**Pseudomonas aeruginosa Chromosome partitioning protein (PA4685)**

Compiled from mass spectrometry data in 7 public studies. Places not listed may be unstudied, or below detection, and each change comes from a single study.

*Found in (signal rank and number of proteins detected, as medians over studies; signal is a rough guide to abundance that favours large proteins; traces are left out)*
* cultured cells — #1600 of 3800 (4 studies, 960 to 2100)
* cultured cells (Pseudomonas aeruginosa with Pseudomonas phage phiKZ) — #1400 of 2700 (1 study)
* cultured cells (Pseudomonas aeruginosa with Pseudomonas phage WCHPA-P1) — #2000 of 3400 (1 study)

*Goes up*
* oxaborole-resistant mutant 10 vs wild type — Pseudomonas aeruginosa cultured in LB medium to early stationary phase — 1.8-fold (n=4)
* oxaborole-resistant mutant 11 vs wild type — Pseudomonas aeruginosa cultured in LB medium to early stationary phase — 2.1-fold (n=4)

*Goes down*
* 10 µM D3 vs DMSO — Pseudomonas aeruginosa PAO1 cells — 1.5-fold (n=4)